Plasmodium falciparum PF3D7_0302000 Pre-mRNA-splicing factor PRP46, putative

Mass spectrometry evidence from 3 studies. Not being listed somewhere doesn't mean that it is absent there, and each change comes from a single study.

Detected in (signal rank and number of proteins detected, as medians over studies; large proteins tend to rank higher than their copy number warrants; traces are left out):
• gametocytes	no. 1500 of 4300 (1 study)
• asexual blood stage (Plasmodium falciparum with Homo sapiens)	no. 1900 of 5900 (1 study)
• cultured cells	no. 1900 of 3800 (2 studies, 1700 to 2100)